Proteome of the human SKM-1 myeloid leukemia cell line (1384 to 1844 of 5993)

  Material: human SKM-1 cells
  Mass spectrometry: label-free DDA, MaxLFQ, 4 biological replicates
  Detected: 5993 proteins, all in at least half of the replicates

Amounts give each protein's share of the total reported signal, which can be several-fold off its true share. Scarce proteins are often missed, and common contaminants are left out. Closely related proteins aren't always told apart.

| symbol | amount (ppm) | found in |
| --- | --- | --- |
| BCAP31 | 120 | 4/4 |
| PABPN1/BCL2L2 | 120 | 4/4 |
| TMEM214 | 120 | 4/4 |
| TTI1 | 120 | 4/4 |
| MAPKAPK2 | 120 | 4/4 |
| EMC1 | 120 | 4/4 |
| BROX | 120 | 4/4 |
| PPP1R7 | 120 | 4/4 |
| PSMB7 | 120 | 4/4 |
| ALDH1B1 | 120 | 4/4 |
| RRS1 | 120 | 4/4 |
| SH3GLB1 | 120 | 4/4 |
| MYCBP2 | 120 | 4/4 |
| ACP1 | 120 | 4/4 |
| NOL6 | 120 | 4/4 |
| NUP160 | 120 | 4/4 |
| PLXNA1 | 120 | 4/4 |
| TIMM13 | 120 | 4/4 |
| WAS | 120 | 4/4 |
| RRP1 | 120 | 4/4 |
| GMEB2 | 120 | 4/4 |
| SMS | 120 | 4/4 |
| AQR | 120 | 4/4 |
| NOC2L | 120 | 4/4 |
| MRPL46 | 120 | 4/4 |
| PTPN1 | 120 | 4/4 |
| CLPX | 120 | 4/4 |
| NUP214 | 120 | 4/4 |
| POLD1 | 120 | 4/4 |
| PRKAR2A | 120 | 4/4 |
| ELOA | 120 | 4/4 |
| ATG3 | 120 | 4/4 |
| GAA | 120 | 4/4 |
| SMARCD2 | 120 | 4/4 |
| SLC25A1 | 120 | 4/4 |
| LRBA | 120 | 4/4 |
| PHF5A | 120 | 4/4 |
| PDAP1 | 120 | 4/4 |
| SF3B4 | 120 | 4/4 |
| ARHGEF6 | 120 | 4/4 |
| CPT2 | 120 | 4/4 |
| DDX27 | 120 | 4/4 |
| TFAM | 120 | 4/4 |
| ATP5MG | 120 | 4/4 |
| PTK2B | 120 | 4/4 |
| UBE2M | 120 | 4/4 |
| CPSF2 | 120 | 4/4 |
| NDE1 | 120 | 4/4 |
| ITPR1 | 120 | 4/4 |
| EPB41 | 120 | 4/4 |
| TMSB10 | 120 | 4/4 |
| PAFAH1B2 | 120 | 4/4 |
| PML | 120 | 4/4 |
| OGFR | 120 | 4/4 |
| CSNK2A1/CSNK2A3 | 120 | 4/4 |
| TXNDC17 | 120 | 4/4 |
| NFKB1 | 120 | 4/4 |
| NKRF | 120 | 4/4 |
| RPLP1 | 120 | 4/4 |
| PNPO | 110 | 4/4 |
| CBFB | 110 | 4/4 |
| TIMM8B | 110 | 4/4 |
| AHCTF1 | 110 | 4/4 |
| DNAJC9 | 110 | 4/4 |
| CYCS | 110 | 4/4 |
| KIF2C | 110 | 4/4 |
| CRABP1 | 110 | 4/4 |
| RSU1 | 110 | 4/4 |
| FAM120A | 110 | 4/4 |
| STK4 | 110 | 4/4 |
| DCTN2 | 110 | 4/4 |
| SNRPB/SNRPN | 110 | 4/4 |
| NOC3L | 110 | 4/4 |
| SNX2 | 110 | 4/4 |
| COX6C | 110 | 4/4 |
| ARHGAP17 | 110 | 4/4 |
| CNPY3 | 110 | 4/4 |
| TMEM43 | 110 | 4/4 |
| LYN | 110 | 4/4 |
| PIK3CD | 110 | 4/4 |
| WARS1 | 110 | 4/4 |
| OGT | 110 | 4/4 |
| ALDH9A1 | 110 | 4/4 |
| ILK | 110 | 4/4 |
| CHTOP | 110 | 4/4 |
| TMX1 | 110 | 4/4 |
| RASGRP2 | 110 | 4/4 |
| PTPRJ | 110 | 4/4 |
| HDHD5 | 110 | 4/4 |
| SMU1 | 110 | 4/4 |
| AKR7A2 | 110 | 4/4 |
| TXLNA | 110 | 4/4 |
| SCPEP1 | 110 | 4/4 |
| NUP85 | 110 | 4/4 |
| TBCD | 110 | 4/4 |
| HMOX2 | 110 | 4/4 |
| ARID1A | 110 | 4/4 |
| PTRHD1 | 110 | 4/4 |
| SYMPK | 110 | 4/4 |
| TRNT1 | 110 | 4/4 |
| MAGOHB/MAGOH | 110 | 4/4 |
| ABLIM1 | 110 | 4/4 |
| NDUFA4 | 110 | 4/4 |
| P4HA1 | 110 | 4/4 |
| PGRMC1 | 110 | 4/4 |
| ZRANB2 | 110 | 4/4 |
| DHFR | 110 | 4/4 |
| EBP | 110 | 4/4 |
| RECQL | 110 | 4/4 |
| KIF2A | 110 | 4/4 |
| PWP2 | 110 | 4/4 |
| DEF6 | 110 | 4/4 |
| MACROH2A2 | 110 | 4/4 |
| CDK12 | 110 | 4/4 |
| PADI2 | 110 | 4/4 |
| ADI1 | 110 | 4/4 |
| XPOT | 110 | 4/4 |
| SRSF5 | 110 | 4/4 |
| RUFY1 | 110 | 4/4 |
| WDR36 | 110 | 4/4 |
| CHD1L | 110 | 4/4 |
| NCBP1 | 110 | 4/4 |
| SGTA | 110 | 4/4 |
| SPART | 110 | 4/4 |
| ATOX1 | 110 | 4/4 |
| MRPL37 | 110 | 4/4 |
| NUP107 | 110 | 4/4 |
| BLVRA | 110 | 4/4 |
| TPX2 | 110 | 4/4 |
| SNX27 | 110 | 4/4 |
| CTR9 | 110 | 4/4 |
| ZMPSTE24 | 110 | 4/4 |
| RRP1B | 110 | 4/4 |
| PAK1 | 110 | 4/4 |
| GGCT | 110 | 4/4 |
| MAD1L1 | 110 | 4/4 |
| GAR1 | 110 | 4/4 |
| PDCD10 | 110 | 4/4 |
| TMEM109 | 110 | 4/4 |
| PIN1 | 110 | 4/4 |
| PDE12 | 110 | 4/4 |
| NAPA | 110 | 4/4 |
| ZNF638 | 110 | 4/4 |
| GGH | 110 | 4/4 |
| GPS1 | 110 | 4/4 |
| PTCD3 | 110 | 4/4 |
| SRSF11 | 110 | 4/4 |
| HEXA | 110 | 4/4 |
| UBA3 | 110 | 4/4 |
| EPS15 | 110 | 4/4 |
| CRKL | 110 | 4/4 |
| DDX23 | 110 | 4/4 |
| UQCRB | 110 | 4/4 |
| NOP14 | 110 | 4/4 |
| NAE1 | 110 | 4/4 |
| HMGB3 | 110 | 4/4 |
| ARID3A | 110 | 4/4 |
| PALD1 | 110 | 4/4 |
| ECHDC1 | 110 | 4/4 |
| MRPS5 | 100 | 4/4 |
| TTC1 | 100 | 4/4 |
| CD81 | 100 | 4/4 |
| ZC3H11A | 100 | 4/4 |
| PSMD14 | 100 | 4/4 |
| GINS3 | 100 | 4/4 |
| ASS1 | 100 | 4/4 |
| PLRG1 | 100 | 4/4 |
| TUBGCP3 | 100 | 4/4 |
| ACO1 | 100 | 4/4 |
| RAB32 | 100 | 4/4 |
| NT5DC1 | 100 | 4/4 |
| TPP1 | 100 | 4/4 |
| YBX3 | 100 | 4/4 |
| VPS13C | 100 | 4/4 |
| CSNK2A2 | 100 | 4/4 |
| MAPKAPK3 | 100 | 4/4 |
| TRMT112 | 100 | 4/4 |
| TOMM34 | 100 | 4/4 |
| AP3B1 | 100 | 4/4 |
| GIGYF2 | 100 | 4/4 |
| NIBAN2 | 100 | 4/4 |
| MAP2K2 | 100 | 4/4 |
| RDX | 100 | 4/4 |
| DCK | 100 | 4/4 |
| TES | 100 | 4/4 |
| STIM1 | 100 | 4/4 |
| DNAJC3 | 100 | 4/4 |
| UTP20 | 100 | 4/4 |
| CTSB | 100 | 4/4 |
| SMPDL3B | 100 | 4/4 |
| RNASEH2B | 100 | 4/4 |
| TRMT1L | 100 | 4/4 |
| CORO1B | 100 | 4/4 |
| INTS3 | 100 | 4/4 |
| SPG7 | 100 | 4/4 |
| EMD | 100 | 4/4 |
| PPIH | 100 | 4/4 |
| ALDH16A1 | 100 | 4/4 |
| RBM27 | 100 | 4/4 |
| SCRN1 | 100 | 4/4 |
| ATP6V1H | 100 | 4/4 |
| ALDOC | 100 | 4/4 |
| SHTN1 | 100 | 4/4 |
| ADAM10 | 100 | 4/4 |
| NDUFS2 | 100 | 4/4 |
| ENOPH1 | 100 | 4/4 |
| EEA1 | 100 | 4/4 |
| TMX3 | 100 | 4/4 |
| PPP5C | 100 | 4/4 |
| CLPB | 100 | 4/4 |
| PFDN1 | 100 | 4/4 |
| PEPD | 100 | 4/4 |
| RFC3 | 100 | 4/4 |
| AP3D1 | 100 | 4/4 |
| PIR | 100 | 4/4 |
| SORD | 100 | 4/4 |
| CPSF1 | 100 | 4/4 |
| CCDC124 | 99 | 4/4 |
| MCCC2 | 99 | 4/4 |
| NDUFV1 | 99 | 4/4 |
| CUL3 | 99 | 4/4 |
| KPNA4 | 99 | 4/4 |
| SURF4 | 99 | 4/4 |
| MTX2 | 99 | 4/4 |
| CDC40 | 99 | 4/4 |
| STRBP | 99 | 4/4 |
| SASH3 | 99 | 4/4 |
| PPP1R12A | 99 | 4/4 |
| TBC1D5 | 99 | 4/4 |
| RBM15 | 98 | 4/4 |
| PITRM1 | 98 | 4/4 |
| GRWD1 | 98 | 4/4 |
| C9orf78 | 98 | 4/4 |
| RFC4 | 98 | 4/4 |
| MGMT | 98 | 4/4 |
| ERO1A | 98 | 4/4 |
| POLR1A | 98 | 4/4 |
| YY1 | 98 | 4/4 |
| RFC2 | 98 | 4/4 |
| ACY1 | 98 | 4/4 |
| CHP1 | 97 | 4/4 |
| CCDC22 | 97 | 4/4 |
| ITPA | 97 | 4/4 |
| UTP14A | 97 | 4/4 |
| RAB44 | 97 | 4/4 |
| FAF2 | 97 | 4/4 |
| CUTA | 97 | 4/4 |
| KIF4A | 97 | 4/4 |
| CARHSP1 | 97 | 4/4 |
| SART3 | 97 | 4/4 |
| HNRNPLL | 97 | 4/4 |
| H1-3 | 97 | 4/4 |
| AP2M1 | 96 | 4/4 |
| DNAAF5 | 96 | 4/4 |
| PYCR1 | 96 | 4/4 |
| PM20D2 | 96 | 4/4 |
| RRP9 | 96 | 4/4 |
| NIFK | 96 | 4/4 |
| NCF4 | 96 | 4/4 |
| NDUFA8 | 96 | 4/4 |
| RPL7L1 | 96 | 4/4 |
| LIMS1 | 96 | 4/4 |
| FAM114A2 | 96 | 4/4 |
| MRPS22 | 96 | 4/4 |
| ARPC5L | 95 | 4/4 |
| PRPF4 | 95 | 4/4 |
| MEMO1 | 95 | 4/4 |
| DHX16 | 95 | 4/4 |
| BPNT1 | 95 | 4/4 |
| HBS1L | 95 | 4/4 |
| NPLOC4 | 95 | 4/4 |
| TST | 95 | 4/4 |
| EXOSC4 | 95 | 4/4 |
| SIN3A | 95 | 4/4 |
| COPG2 | 95 | 4/4 |
| ERLIN1 | 95 | 4/4 |
| SDHB | 95 | 4/4 |
| NCSTN | 95 | 4/4 |
| CORO1C | 95 | 4/4 |
| UCK2 | 95 | 4/4 |
| WAPL | 94 | 4/4 |
| NPTN | 94 | 4/4 |
| ZNF326 | 94 | 4/4 |
| ABCD3 | 94 | 4/4 |
| DPY30 | 94 | 4/4 |
| LSM14A | 94 | 4/4 |
| TCIRG1 | 94 | 4/4 |
| TIMM50 | 94 | 4/4 |
| TRIP13 | 94 | 4/4 |
| DNPH1 | 94 | 4/4 |
| PSMD10 | 93 | 4/4 |
| HIBCH | 93 | 4/4 |
| NUCB2 | 93 | 4/4 |
| ASAH1 | 93 | 4/4 |
| RFC1 | 93 | 4/4 |
| CPD | 93 | 4/4 |
| TM9SF2 | 93 | 4/4 |
| OSBP | 93 | 4/4 |
| TK1 | 93 | 4/4 |
| STRN | 93 | 4/4 |
| PDLIM5 | 93 | 4/4 |
| MFSD10 | 93 | 4/4 |
| NDUFA5 | 92 | 4/4 |
| GPD2 | 92 | 4/4 |
| YTHDF2 | 92 | 4/4 |
| CSNK2B | 92 | 4/4 |
| PTPN11 | 92 | 4/4 |
| NUDCD1 | 92 | 4/4 |
| CUL1 | 92 | 4/4 |
| NUP54 | 92 | 4/4 |
| PPP3R1 | 92 | 4/4 |
| ARHGAP4 | 92 | 4/4 |
| ADPGK | 92 | 4/4 |
| SNX1 | 92 | 4/4 |
| SCAF8 | 92 | 4/4 |
| PGAM5 | 92 | 4/4 |
| RFC5 | 92 | 4/4 |
| RBM10 | 91 | 4/4 |
| SRSF9 | 91 | 4/4 |
| GORASP2 | 91 | 4/4 |
| SNRPE | 91 | 4/4 |
| FDFT1 | 91 | 4/4 |
| MYCBP | 91 | 4/4 |
| HNRNPH2 | 91 | 4/4 |
| SMARCE1 | 91 | 4/4 |
| ADD1 | 91 | 4/4 |
| YTHDF3 | 91 | 4/4 |
| ATP6V1G1 | 91 | 4/4 |
| DDX39A | 91 | 4/4 |
| CIAO1 | 91 | 4/4 |
| EML4 | 91 | 4/4 |
| SNTB1 | 90 | 4/4 |
| STX7 | 90 | 4/4 |
| BMS1 | 90 | 4/4 |
| TRIP12 | 90 | 4/4 |
| PSMB3 | 90 | 4/4 |
| TKFC | 90 | 4/4 |
| UROD | 90 | 4/4 |
| HMBS | 90 | 4/4 |
| ZPR1 | 89 | 4/4 |
| PCK2 | 89 | 4/4 |
| CD70 | 89 | 4/4 |
| TOMM40 | 89 | 4/4 |
| EIF2AK2 | 89 | 4/4 |
| WDR3 | 89 | 4/4 |
| APP | 89 | 4/4 |
| DNPEP | 89 | 4/4 |
| POLDIP3 | 89 | 4/4 |
| TARS2 | 89 | 4/4 |
| PTPA | 89 | 4/4 |
| WBP11 | 89 | 4/4 |
| XAB2 | 88 | 4/4 |
| ABHD10 | 88 | 4/4 |
| NT5C2 | 88 | 4/4 |
| ECI1 | 88 | 4/4 |
| TRRAP | 88 | 4/4 |
| DDX24 | 88 | 4/4 |
| TMEM33 | 88 | 4/4 |
| CSTF3 | 88 | 4/4 |
| TMED9 | 88 | 4/4 |
| LTN1 | 88 | 4/4 |
| PRPF3 | 88 | 4/4 |
| PICALM | 87 | 4/4 |
| ARAP1 | 87 | 4/4 |
| SNW1 | 87 | 4/4 |
| CYBB | 87 | 4/4 |
| CCDC47 | 87 | 4/4 |
| GYG1 | 87 | 4/4 |
| ATAD1 | 87 | 4/4 |
| NANS | 87 | 4/4 |
| PPP1CB | 87 | 4/4 |
| DDX56 | 87 | 4/4 |
| NUFIP2 | 87 | 4/4 |
| PYGB | 87 | 4/4 |
| WDR18 | 87 | 4/4 |
| AK4 | 86 | 4/4 |
| MORF4L1 | 86 | 4/4 |
| DHX38 | 86 | 4/4 |
| BST1 | 86 | 4/4 |
| JPT2 | 86 | 4/4 |
| RNASEH2A | 86 | 4/4 |
| NDUFAF2 | 86 | 4/4 |
| DAP3 | 86 | 4/4 |
| DICER1 | 86 | 4/4 |
| DLST | 85 | 4/4 |
| GNB2 | 85 | 4/4 |
| SPCS2 | 85 | 4/4 |
| MRPL38 | 85 | 4/4 |
| RPRD2 | 85 | 4/4 |
| LSM4 | 85 | 4/4 |
| NCLN | 85 | 4/4 |
| AUP1 | 85 | 4/4 |
| TUBGCP2 | 85 | 4/4 |
| PRRC2A | 85 | 4/4 |
| VPS26B | 85 | 4/4 |
| ABCF2 | 85 | 4/4 |
| PSMB9 | 85 | 4/4 |
| M6PR | 84 | 4/4 |
| EEFSEC | 84 | 4/4 |
| BCAT1 | 84 | 4/4 |
| MAP2K1 | 84 | 4/4 |
| SCYL1 | 84 | 4/4 |
| GTF3C1 | 84 | 4/4 |
| TNFAIP8L2 | 84 | 4/4 |
| NMD3 | 84 | 4/4 |
| UBR5 | 84 | 4/4 |
| PPIF | 84 | 4/4 |
| HTT | 84 | 4/4 |
| FDXR | 84 | 4/4 |
| APPL1 | 84 | 4/4 |
| DSC2 | 84 | 3/4 |
| NDUFV3 | 84 | 4/4 |
| PPP6R1 | 84 | 4/4 |
| CSTF2T | 84 | 4/4 |
| PALS2 | 84 | 4/4 |
| TUBA1A | 84 | 4/4 |
| RPF2 | 84 | 4/4 |
| NCF2 | 83 | 4/4 |
| MRPS27 | 83 | 4/4 |
| LMO7 | 83 | 4/4 |
| TRIR | 83 | 4/4 |
| AGL | 83 | 4/4 |
| COASY | 83 | 4/4 |
| EML3 | 83 | 4/4 |
| RAD21 | 83 | 4/4 |
| PPIG | 83 | 4/4 |
| PPP1R18 | 83 | 4/4 |
| LIG3 | 82 | 4/4 |
| PRCP | 82 | 4/4 |
| DNAJA3 | 82 | 4/4 |
| EPS15L1 | 82 | 4/4 |
| NOP16 | 82 | 4/4 |
| NXF1 | 82 | 4/4 |
| NDUFA10 | 82 | 4/4 |
| IKZF1 | 82 | 4/4 |
| STING1 | 82 | 4/4 |
| MAP2K3 | 82 | 4/4 |
| CPSF3 | 82 | 4/4 |
| NOC4L | 82 | 4/4 |
| GPX7 | 81 | 4/4 |
| CBL | 81 | 4/4 |
| LACTB2 | 81 | 4/4 |
| YLPM1 | 81 | 4/4 |
| TM9SF3 | 81 | 4/4 |
| NUP43 | 81 | 4/4 |
| PUS7 | 81 | 4/4 |
| SRP54 | 81 | 4/4 |
| DOK3 | 81 | 4/4 |
| SERF2 | 81 | 4/4 |
| BIRC6 | 81 | 4/4 |
| PSME4 | 81 | 4/4 |
| POLDIP2 | 81 | 4/4 |
| NUCKS1 | 81 | 4/4 |
| CHI3L1 | 80 | 4/4 |
| HYPK | 80 | 4/4 |
| ITGA4 | 80 | 4/4 |
| SNX5 | 80 | 4/4 |
| PTGES2 | 80 | 4/4 |
| DPP9 | 80 | 4/4 |
| SMNDC1 | 80 | 4/4 |
| TNFAIP8 | 80 | 4/4 |